# Bacillus subtilis mntC Manganese transport system membrane protein MntC

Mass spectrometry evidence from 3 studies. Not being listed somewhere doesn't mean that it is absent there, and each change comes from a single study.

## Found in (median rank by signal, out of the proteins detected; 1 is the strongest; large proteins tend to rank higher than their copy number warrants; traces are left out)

• cultured cells — rank 710 of 1700 (2 studies, 440 to 980)

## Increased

• Bacillus subtilis PY79 wild-type cells | 3% ethanol (60 min) vs untreated | 2x (n=3)

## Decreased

• Bacillus subtilis PY79 cells with stop codons in rsbRA and rsbS and deletion of other stressosome components | 3% ethanol (60 min) vs untreated, in rsbRA/rsbS stop-codon strain | 1.6x (n=3)
• Bacillus subtilis cultures grown in LB medium at 37 °C | 60 min at 54 °C vs before heat shock, ymcA deletion | 6.6x (n=3)